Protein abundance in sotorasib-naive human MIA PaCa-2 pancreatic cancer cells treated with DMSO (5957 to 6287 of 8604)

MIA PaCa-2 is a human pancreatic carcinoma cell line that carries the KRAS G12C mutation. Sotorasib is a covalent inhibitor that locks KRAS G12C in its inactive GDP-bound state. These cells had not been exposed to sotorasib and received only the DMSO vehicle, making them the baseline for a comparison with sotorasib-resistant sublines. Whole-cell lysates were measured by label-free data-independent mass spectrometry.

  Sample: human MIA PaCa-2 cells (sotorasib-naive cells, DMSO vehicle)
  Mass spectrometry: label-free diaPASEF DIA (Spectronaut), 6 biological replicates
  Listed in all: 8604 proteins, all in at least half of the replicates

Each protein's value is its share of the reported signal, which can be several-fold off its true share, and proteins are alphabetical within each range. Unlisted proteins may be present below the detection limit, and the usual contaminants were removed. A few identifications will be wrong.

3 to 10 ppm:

  003
  ABLIM1
  ACTR3B
  ADAP1
  AKR7A3
  ALG14
  AMMECR1
  ANGEL1
  ANK1
  ANKRD22
  ANO10
  ANTXR1
  AP5S1
  APAF1
  APEX2
  ARB2A
  ARHGEF11
  ARHGEF5
  ARID3A
  ARL4C
  ARMCX2
  ARSD
  ASAP2
  ASB6
  ATAD5
  ATG101
  ATP2C2
  B3GLCT
  B4GAT1
  BACH1
  BAP1
  BCL2L12
  BDH2
  BORCS7
  BRAP
  BRI3
  BTBD2
  C14orf119
  C5orf22
  C6orf132
  C6orf89
  CALCOCO1
  CAPN5
  CASP7
  CASZ1
  CBR4
  CDC42BPG
  CDK17
  CDK19
  CEP78
  CHCHD1
  CHCHD6
  CHMP4C
  CIAO3
  CKAP2L
  CKS1B
  CLDN12
  CLK2
  CNIH1
  CNOT6L
  CNOT8
  CNPY4
  COL6A1
  COMMD7
  COQ4
  CPVL
  CRCP
  CREBBP
  CRELD2
  CRLF3
  CRYBG2
  CSNK1G1
  CYFIP2
  CYP3A5
  CYP4F3
  DAB2IP
  DCAF11
  DCAF16
  DEPTOR
  DGLUCY
  DHDDS
  DHRSX
  DIAPH2
  DISP2
  DNA2
  DNAJC16
  DOCK5
  DRAM2
  DTWD2
  EDRF1
  EFCAB14
  EML1
  EPPK1
  ERF
  ESRRA
  ESS2
  EXT2
  FABP2
  FABP6
  FAM169A
  FAM76B
  FAM83G
  FANCD2
  FANCG
  FAR2
  FAT1
  FBXL16
  FBXO17
  FBXO30
  FCHSD2
  FIGNL1
  FOSL2
  G6PC3
  GATA6
  GID4
  GMEB1
  GNA12
  GPBP1
  GPD1
  GPR180
  GPSM1
  GPX1
  GRB7
  GRN
  HASPIN
  HAUS8
  HDAC4
  HEMK2
  HGSNAT
  HIRIP3
  HLA-B
  HMGN4
  HOMER1
  IKBKB
  ILRUN
  INO80C
  IP6K1
  ITFG1
  ITFG2
  IVNS1ABP
  KDM5B
  KDM5C
  KHDC4
  KIF18A
  KIFAP3
  KLC4
  KLHL11
  KMT2B
  KRTCAP3
  LDB1
  LGALS3BP
  LIN54
  LIN9
  LRRC14
  LYSMD2
  MAP3K3
  MAP3K7
  MAZ
  MCRS1
  MCUB
  MED10
  MED13
  MELTF
  METTL14
  METTL17
  METTL2A
  MEX3D
  MGAT5
  MMAA
  MMP14
  MRM2
  MT-CO1
  MTFR1L
  MTMR9
  MTRF1
  NAT1
  NAXD
  NDFIP2
  NDOR1
  NEDD8-MDP1
  NEK3
  NFKBIB
  NLRP6
  NMI
  NPRL3
  NR2C2
  NRDE2
  NSD1
  NT5C
  OBSL1
  OPTN
  ORMDL3
  OSMR
  OTULINL
  PARD6B
  PCSK9
  PDLIM2
  PDSS1
  PIK3R2
  PIMREG
  PLEKHA5
  PLEKHB2
  PLOD2
  PLPP3
  PLXNA4
  PMS2
  PNKD
  PNMA6A
  POGK
  POSTN
  PPFIA3
  PPP1R13B
  PPP1R13L
  PRKAR2B
  PRKCD
  PRKCZ
  QSOX1
  RAB25
  RAB4B
  RABEP2
  RAD1
  RAD54B
  RAPGEF1
  RAPGEF6
  RASSF8
  RCN2
  RECQL4
  RFWD3
  RICTOR
  RIOK3
  RIPK2
  RMI1
  RNF11
  RNF170
  RNPC3
  ROBO1
  RPL22L1
  RXRA
  S100A16
  SACS
  SCML2
  SCRN1
  SDCBP2
  SEMA3C
  SEPTIN6
  SERINC3
  SERPINA3
  SERPINB5
  SFXN3
  SH2D4A
  SIK2
  SIN3B
  SIRT6
  SLC23A2
  SLC27A3
  SLC35D2
  SLC39A10
  SLC46A1
  SMAD5
  SMARCA2
  SMARCAL1
  SMPD2
  SMURF2
  SNAPC4
  SNX14
  SNX30
  SORL1
  SOS1
  SP6
  SPRY1
  STARD13
  STARD3
  STK32C
  STK39
  STXBP2
  SYDE1
  SYK
  TAB3
  TAOK2
  TBC1D1
  TCF7L2
  TFPT
  TLE1
  TMEM135
  TMEM14B
  TMEM35B
  TMEM39A
  TNRC6A
  TOPORS
  TRADD
  TRAF6
  TRAFD1
  TRAPPC2/TRAPPC2B
  TRIM11
  TRIM4
  TRIM41
  TSC1
  TSC22D2
  TSPAN5
  TTC21B
  TTC39B
  TYW3
  UBAC1
  UBE2B
  UBR1
  UBTD2
  ULBP2
  USF2
  USP33
  USP42
  VPS37B
  WDR20
  WDR7
  XDH
  XPNPEP2
  XPR1
  YJU2B
  ZBTB7B
  ZC3H8
  ZCCHC3
  ZFAND2B
  ZFYVE26
  ZHX2
  ZNF106
  ZNF318
  ZNF468
  ZNF511-PRAP1
  ZNF592
  ZNF609
  ZNF639
  ZNF91